**Nucleoporin Nup43 (Nup43) in Mus musculus**

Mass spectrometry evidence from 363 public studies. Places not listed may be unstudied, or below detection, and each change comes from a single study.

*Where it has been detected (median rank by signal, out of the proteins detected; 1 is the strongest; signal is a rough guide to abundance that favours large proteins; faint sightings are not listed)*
hepatoma cells — #1400 of 8600 (1 study)
small cell lung cancer cells — #1300 of 5700 (1 study)
Hoxb8 progenitor cells — #1200 of 4800 (1 study)
BV-2 cells — #1300 of 6200 (3 studies, 870 to 1700)
hematopoietic progenitor cells — #1400 of 6600 (1 study)
CGR8 cells — #1400 of 6000 (1 study)
activated CD4+ T cells — #1300 of 4600 (2 studies, 1100 to 1500)
retinal progenitor cells — #1300 of 4700 (1 study)
lung adenocarcinoma cells — #1500 of 5500 (1 study)
splenic red pulp macrophages — #1600 of 6400 (1 study)
CD8+ T cells — #1700 of 6600 (13 studies, middle half 1600 to 2000)
mIMCD-3 cells — #1500 of 5100 (2 studies, 1400 to 1500)
mammary tumor cells — #1100 of 2700 (1 study)
Neuro-2a cells — #1500 of 5200 (4 studies, 980 to 1800)
pancreatic epithelial cells — #1500 of 5400 (1 study)
head — #1600 of 5800 (1 study)
morula — #1400 of 4300 (2 studies, 1400 to 1500)
blastocyst — #1400 of 4400 (3 studies, 1400 to 1600)
IMG microglial cells — #1900 of 7700 (2 studies, 1700 to 2100)
CD4+ T cells — #1900 of 7100 (7 studies, 1000 to 3500)
T cells — #1900 of 6800 (2 studies, 1700 to 2100)
embryonic stem cells — #1600 of 5000 (24 studies, middle half 1300 to 1700)
gastruloids — #1600 of 5000 (1 study)
spermatocytes — #1900 of 7000 (1 study)
C2C12 myoblasts — #960 of 1700 (1 study)
cytotoxic T cells — #1900 of 6600 (5 studies, 1700 to 2500)
renal proximal tubule cells — #1100 of 2000 (1 study)
immortalized macrophages — #1700 of 4900 (1 study)
hepatocytes — #1700 of 5300 (2 studies, 1100 to 2400)
posterior presomitic mesoderm — #2100 of 7400 (1 study)
Hepa 1-6 cells — #1900 of 6100 (2 studies)
embryonic cerebral cortex — #1900 of 6200 (2 studies, 1500 to 2300)
Hoxb8-derived neutrophils — #1500 of 3900 (1 study)
pancreatic cancer organoids — #1700 of 5100 (1 study)
spinal cord macrophages — #2200 of 8400 (1 study)
immortalized bone marrow-derived macrophages — #1800 of 5100 (3 studies, 1400 to 2200)
ovary — #2100 of 6900 (2 studies, 1500 to 2700)
J774A.1 cells — #1900 of 5900 (1 study)
Pfa1 cells — #1600 of 4100 (1 study)
anterior presomitic mesoderm — #2200 of 7500 (1 study)
GT1-7 cells — #1600 of 4200 (1 study)
spermatogonia — #2000 of 5900 (2 studies, 1700 to 2200)
neuroblastoma tumor — #2300 of 8200 (2 studies, 2000 to 2700)
microglia — #2000 of 6000 (9 studies, middle half 1700 to 2400)
bone marrow inflammatory monocytes — #2100 of 6700 (1 study)
LM3 cells — #2000 of 5800 (1 study)
MIN6 cells — #2400 of 8300 (1 study)
somites — #2300 of 7500 (1 study)
B16-F10 cells — #2200 of 7400 (1 study)
blood progenitor cells — #2400 of 8300 (1 study)
pre-B cells — #1500 of 3000 (2 studies, 1400 to 1500)
pluripotent stem cells — #2200 of 7000 (1 study)
astrocytes — #2200 of 6800 (2 studies, 1700 to 2700)
late 2-cell embryo — #2000 of 5200 (2 studies, 1900 to 2100)
iKras PDAC cells — #2000 of 5100 (1 study)
forearm bone — #2200 of 6400 (1 study)
MEF cells — #2000 of 5100 (1 study)
BMA3.1A7 cells — #2100 of 5500 (1 study)
femur — #2200 of 6200 (1 study)
fibroblasts — #2300 of 6400 (2 studies, 1700 to 2800)
small intestine epithelium — #2000 of 4900 (1 study)
calvarial osteoblasts — #2000 of 4800 (1 study)
dentate gyrus — #2000 of 4700 (1 study)
spleen T cells — #1700 of 3300 (1 study)
embryo — #2200 of 5400 (2 studies, 1700 to 2700)
Th17 cells — #1700 of 3100 (1 study)
T-cell blasts — #1900 of 4100 (1 study)
neural stem cells — #1900 of 4000 (3 studies, 910 to 2800)
C2C12 cells — #2300 of 6100 (2 studies, 2000 to 2700)
pelvis — #2300 of 6100 (1 study)
AML12 cells — #1900 of 4100 (3 studies, 1900 to 2000)
3T3-L1 adipocytes — #1700 of 3000 (1 study)
lung tumor-derived cells — #1400 of 2000 (1 study)
intestinal epithelial cells — #2600 of 7300 (1 study)
nucleus pulposus — #2000 of 4300 (1 study)
podocytes — #2600 of 7400 (1 study)
late 1-cell embryo — #2200 of 5200 (2 studies, 2000 to 2500)
embryonic fibroblasts — #2400 of 5900 (22 studies, middle half 1700 to 2900)
intestinal organoids — #2200 of 5300 (2 studies, 2000 to 2500)
natural killer cells — #2100 of 4600 (2 studies, 1600 to 2500)
oocytes — #2100 of 4700 (2 studies)
Pfa1 embryonic fibroblasts — #1600 of 2800 (1 study)
large intestine — #2700 of 7300 (1 study)
muscle stem cells — #2400 of 5900 (2 studies, 2100 to 2700)
pancreatic cancer cells — #2600 of 7100 (1 study)
kidney medullary cells — #2100 of 4200 (1 study)
testis — #2900 of 8400 (3 studies, 2700 to 4300)
reticulocytes — #1600 of 2500 (1 study)
bone marrow-derived dendritic cells — #1700 of 2900 (2 studies, 1200 to 2200)
lineage-negative bone marrow cells — #2000 of 4000 (1 study)
blood myeloid cells — #2500 of 6000 (1 study)
primary myoblasts — #2300 of 5000 (2 studies, 2100 to 2600)
muscle satellite cells — #1700 of 2700 (1 study)
Paneth cells (Mus musculus with Salmonella enterica) — #2200 of 4600 (1 study)
activated B cells — #2900 of 7800 (2 studies, 2100 to 3600)
osteoclasts — #1900 of 3400 (1 study)
MII oocytes — #2400 of 5200 (2 studies, 2100 to 2700)
Y1 cells — #1900 of 3400 (1 study)
Th2 cells — #2800 of 7200 (2 studies, 2800 to 2900)
bone marrow — #2900 of 7600 (2 studies, 2700 to 3200)
naive CD8+ T cells — #2300 of 4700 (2 studies)
peritoneal macrophages — #2800 of 6800 (1 study)
RAW264.7 cells — #2400 of 5100 (4 studies, 1200 to 3000)
Ba/F3 cells — #2400 of 4900 (3 studies, 1900 to 2600)
Paneth cells — #2300 of 4600 (1 study)
gonadal adipose tissue — #2800 of 6400 (1 study)
thymus — #3100 of 7900 (2 studies, 2900 to 3400)
preCFU-E bone marrow progenitors — #2400 of 4400 (1 study)
glomerulus — #3100 of 7400 (2 studies, 2900 to 3200)
spinal cord stem cell cultures — #3100 of 7700 (1 study)
bEnd.3 cells — #2600 of 5300 (2 studies, 2600 to 2700)
round spermatids — #2800 of 6100 (2 studies, 2800 to 2900)
MutuDC cells — #2900 of 6400 (1 study)
brain endothelial cells — #2700 of 5500 (3 studies, 2600 to 2800)
spleen — #3300 of 8100 (7 studies, 2000 to 4300)
cortical neurons — #2800 of 5800 (4 studies, 1600 to 5900)
kidney — #3000 of 6700 (11 studies, middle half 2800 to 4100)
spleen B cells — #2900 of 5900 (2 studies, 2700 to 3100)
fetal liver HSPCs — #2300 of 3800 (1 study)
ML-1 cells — #3100 of 7000 (1 study)
cortical thymic epithelial cells — #2000 of 2900 (1 study)
full-grown oocytes — #2200 of 3400 (1 study)
cancer-associated fibroblasts — #2800 of 5500 (1 study)
AML cells — #2800 of 5600 (1 study)
pancreatic islets — #3200 of 7200 (4 studies, 2600 to 3600)
pericytes — #2700 of 5000 (1 study)
B cells — #3000 of 6000 (3 studies, 2000 to 4700)
cultured microglia — #3200 of 7000 (1 study)
retina — #2900 of 5800 (5 studies, 1900 to 3800)
cortical cultures (Mus musculus with Human alphaherpesvirus 1) — #2500 of 4100 (1 study)
colon epithelium (Mus musculus with Citrobacter rodentium) — #3100 of 6300 (1 study)
macrophages — #2900 of 5500 (2 studies, 2200 to 3600)
spinal cord neural stem cells — #2900 of 5400 (1 study)
lymph node T cells — #3300 of 7000 (1 study)
lung fibroblasts — #3300 of 7100 (1 study)
mast cells — #3200 of 6600 (1 study)
inhibitory forebrain neurons — #2400 of 3800 (1 study)
preMegE bone marrow progenitors — #2600 of 4200 (1 study)
forebrain excitatory neurons — #2800 of 4700 (1 study)
colon epithelial cells — #3300 of 6800 (3 studies, 2000 to 3900)
NIH-3T3 cells — #3000 of 5700 (5 studies, 2200 to 3300)
kidney glomerulus — #3800 of 8800 (1 study)
glomeruli — #4000 of 9700 (1 study)
bone marrow-derived macrophages — #3200 of 6200 (6 studies, 2400 to 3900)
C2C12 myotubes — #2500 of 3800 (3 studies, 2300 to 3500)
NCU10K cells — #2500 of 3600 (1 study)
NSC-34 cells — #3300 of 6300 (1 study)
epididymal white adipose tissue — #3400 of 6700 (2 studies, 2900 to 3900)
colon — #3900 of 8800 (3 studies, 1900 to 4700)
subcutaneous white adipose tissue — #3500 of 7100 (2 studies, 2800 to 4200)
activated splenocytes — #3000 of 5000 (1 study)
dentate gyrus granule cell layer — #2600 of 3700 (1 study)
quadriceps muscle — #2800 of 4000 (1 study)
γδT17 cells — #3400 of 6100 (1 study)
bone marrow pro/pre-B cells — #2800 of 4200 (1 study)
paw skin — #3600 of 6900 (2 studies, 3500 to 3700)
small intestine — #3400 of 6000 (2 studies, 2500 to 4300)
lung tumor — #2900 of 4400 (1 study)
hippocampus — #3600 of 6700 (7 studies, 1500 to 5300)
lung neutrophils — #2900 of 4200 (1 study)
neocortex — #3200 of 5100 (1 study)
cortical cultures — #2900 of 4200 (1 study)
liver sinusoidal endothelial cells — #3600 of 6500 (1 study)
N9 microglia — #3600 of 6300 (1 study)
marginal zone B cells — #3200 of 4900 (1 study)
LLC cells — #3300 of 5500 (1 study)
splenic marginal zone B cells — #3200 of 4900 (1 study)
adipose tissue — #3700 of 6500 (1 study)
brown adipose tissue — #3800 of 6600 (2 studies, 2600 to 5000)
thoracic aorta — #4200 of 7900 (1 study)
cardiac outflow tract — #3700 of 6200 (1 study)
skin fibroblasts — #3500 of 5400 (1 study)
subcutaneous adipose tissue — #3800 of 6200 (2 studies, 2500 to 5100)
liver — #3800 of 6400 (23 studies, middle half 3000 to 4500)
stomach — #4200 of 7700 (3 studies, 3200 to 5000)
sciatic nerve — #3700 of 5800 (2 studies, 2800 to 4700)
preosteoclasts — #3700 of 5600 (1 study)
skeletal muscle — #4400 of 7500 (2 studies, 4300 to 4400)
cerebellum — #4100 of 6700 (4 studies, 3400 to 4800)
pancreas — #4400 of 7400 (2 studies, 4100 to 4700)
lung — #4300 of 7000 (9 studies, middle half 3300 to 4700)
brain — #4500 of 7600 (8 studies, middle half 3800 to 5300)
MH22a cells — #4200 of 6300 (1 study)
cortical astrocytes — #4300 of 6500 (1 study)
cerebral cortex — #4500 of 7200 (3 studies, 4200 to 5900)
E0771 cells — #4100 of 6000 (1 study)
intestine — #4700 of 7800 (2 studies, 4700 to 4800)
visceral adipose tissue — #5100 of 8700 (1 study)
primary neurons — #5300 of 9200 (1 study)
gonadal white adipocytes — #4900 of 7600 (1 study)
kidney tubules — #4500 of 6600 (1 study)
hippocampal neurons — #5000 of 8000 (1 study)
heart — #4600 of 6600 (2 studies, 4200 to 5000)
dorsal root ganglion — #5100 of 7900 (3 studies, 3600 to 5800)

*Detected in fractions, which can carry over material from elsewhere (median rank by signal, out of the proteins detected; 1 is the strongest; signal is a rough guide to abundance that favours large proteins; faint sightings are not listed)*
brain, pericentric heterochromatin — #350 of 2800 (1 study)
liver, pericentric heterochromatin — #340 of 2100 (1 study)
embryonic stem cells, nucleus — #630 of 6700 (1 study)
leptotene/zygotene spermatocytes, chromatin — #320 of 1700 (1 study)
liver, nucleus — #470 of 2800 (1 study)
embryonic stem cells, chromatin — #730 of 6100 (2 studies, 180 to 1300)
pluripotent stem cells, chromatin — #700 of 5600 (1 study)
mesothelial cells, membranes — #740 of 6000 (1 study)
C2C12 cells, nucleus — #800 of 5800 (1 study)
brain, nucleus — #650 of 3100 (1 study)
kidney, nuclear extract — #1000 of 7200 (1 study)
hepatic stellate cells, membranes — #870 of 3900 (1 study)
liver, nuclear extract — #1200 of 6500 (1 study)
small intestinal epithelial cells, membranes — #1200 of 6400 (1 study)
embryonic stem cells, nuclear extract — #1000 of 3800 (1 study)
lung, nuclear extract — #1500 of 7400 (1 study)
early differentiated embryonic stem cells, chromatin — #1200 of 4200 (1 study)
stem cells, chromatin — #1300 of 4300 (1 study)
bone marrow, membranes — #2100 of 8900 (1 study)

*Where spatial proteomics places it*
nucleus — liver, RAW264.7 cells

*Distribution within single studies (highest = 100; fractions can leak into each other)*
BV-2 cells 100, microglia 98, cultured microglia 29
large intestine 100, small intestine 99, bone marrow 90, subcutaneous white adipose tissue 88, down to lung 47
fractions of neural stem cells: nucleus 100, whole 34, cytosol 30

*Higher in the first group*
primary B cells from mouse lymph nodes, activated in culture; LPS + IL-4 stimulation vs naive: 1.8-fold (n=3)
primary B cells from mouse lymph nodes; activated vs naive: 2.1-fold (n=3)
CD19+ B cells sorted from lymph nodes of adult C57BL/6 mice; LPS and IL-4 (24 h) vs naive: 1.7-fold (n=3)
B cells purified from lymph nodes of adult C57BL/6 mice; anti-CD40 + IL-4 (40 h) vs naive: 1.7-fold (n=3)
B cells purified from lymph nodes of adult C57BL/6 mice; anti-IgM (40 h) vs naive: 1.8-fold (n=3)
B cells purified from lymph nodes of adult C57BL/6 mice; anti-IgM + anti-CD40 (40 h) vs naive: 1.9-fold (n=3)
B cells purified from lymph nodes of adult C57BL/6 mice; anti-IgM + anti-CD40 + IL-4 (40 h) vs naive: 2.2-fold (n=3)
B cells purified from lymph nodes of adult C57BL/6 mice; anti-IgM + IL-4 (40 h) vs naive: 2-fold (n=3)
primary CD4+ T cells from mice transduced with an empty vector; CD3/CD28 activation for 24 h vs non-stimulated, empty vector: 1.6-fold (n=4)
primary CD4+ T cells from mice transduced with an empty vector; CD3/CD28 activation for 48 h vs non-stimulated, empty vector: 1.7-fold (n=4)
corpus callosum of mice; lysolecithin lesion at 14 dpi vs no injection: quantified only in 14 dpi (n=5)
cultured mouse cells with wild-type ZNG1; Beng50 vs untreated, wild-type cells: 1.7-fold (n=4)
mouse embryonic fibroblasts and early iPSC colonies during reprogramming with Yamanaka factors; CYLD-deficient vs wild-type, day 4 of reprogramming: 1.7-fold (n=3)
mouse E14Tg2a embryonic stem cells; serum/LIF steady state vs 2iL ground state: 1.8-fold (n=3)
mouse E14Tg2a embryonic stem cells; epiblast-like stem cells (72 h) vs 2iL ground state: 1.5-fold (n=3)
mouse E14Tg2a embryonic stem cells; 2iL to serum/LIF for 7 days vs 2iL: 1.5-fold (n=3)
distant normal liver tissue of mice with hepatocellular carcinoma; HCC recurrence vs no recurrence: 2.3-fold (n=7)
naive CD4+ T cells purified from spleens of mice; 24 h activation with anti-CD3/CD28 vs resting, young mice: 1.5-fold (n=3)
mouse NIH-3T3 fibroblasts; valinomycin vs vehicle: 2.5-fold (n=3)
testes of adult mice; Mov10l1 conditional knockout vs littermate control: 1.8-fold (n=5)

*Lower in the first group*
secreted proteins in concentrated culture supernatant of mouse 9091 pancreatic cancer cells; trametinib plus nintedanib (3 days) vs untreated: 1.7-fold (n=3)
membrane fraction of bone marrow cells from INR leukemic mice co-cultured with bone marrow endothelial cells; Compound 27 Elovl1 inhibitor (7 days) vs vehicle: 3.3-fold (n=3)
mouse EPP2 pancreatic cancer cells with doxycycline-induced Cas9; Elp3 knockout vs control, both with 50 nM rapamycin: 1.5-fold (n=5)
immortalized bone-marrow-derived macrophages from mice; Pam3CSK4 (100 ng/mL, 6 h) vs untreated: 1.6-fold (n=3)
immortalized bone-marrow-derived macrophages from mice; transfected Kdo2-lipid A (1 ng/mL, 24 h) vs untreated: 1.7-fold (n=3)
immortalized bone-marrow-derived macrophages from mice; Pam3CSK4 priming then transfected Kdo2-lipid A vs untreated: 1.9-fold (n=3)
immortalized mouse macrophages (wild type); LPS (6 h) vs untreated: 1.6-fold (n=3)
immortalized mouse macrophages (wild type); LPS (24 h) vs untreated: 1.5-fold (n=3)
kidney of C57BL/6J mice; 4 weeks vs 1 week of age: 1.9-fold (n=10)
Slc33a1 knockout KPK mouse lung cancer cells; Slc33a1 knockout with empty vector vs Slc33a1 cDNA add-back: 1.3-fold (n=3)
liver of C57BL/6J mice; 4 weeks vs 1 week of age: 1.6-fold (n=10)
livers of adult female mice after 24 h fasting; hepatocyte Tsc1 knockout with RagA GTP vs wild type: 1.3-fold (n=4)
mouse NIH/3T3 fibroblasts; cycloheximide vs control: quantified only in Control (n=4)
oocytes isolated from mouse ovaries; postnatal day 5 vs day 2: 1.8-fold (n=6)
RAW264.7-Dox-Cas9 mouse macrophage cells with Cas9 induced by doxycycline; LPS vs untreated, in ROSA control knockout cells: 1.5-fold (n=3)

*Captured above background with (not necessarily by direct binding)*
pull-downs with avidin beads from mouse liver lysate; RACK2 pull-down vs beads without RACK2: 13-fold (n=2)
pull-downs with avidin beads from mouse liver lysate; RACK2 pull-down vs beads without RACK2, both with 10 uM KIKIC peptide: 3.3-fold (n=2)

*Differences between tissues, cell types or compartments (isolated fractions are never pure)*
Mus musculus; isolated brain endothelial cells vs full brain tissue: 4.4-fold higher (n=4)
Mus musculus nuclear extract; lung vs liver, ZT7: 2.1-fold lower (n=3)
mouse neural stem cells; nucleus vs whole cell input: 2.8-fold higher (n=4)
mouse neural stem cells; nucleus vs cytosol: 3-fold higher (n=4)
Mus musculus T-cell blasts; exosomes vs parental cell lysate: 27-fold lower (n=3)
Mus musculus T-cell blasts; exosomes vs parental cell lysate: 1.7-fold lower (n=3)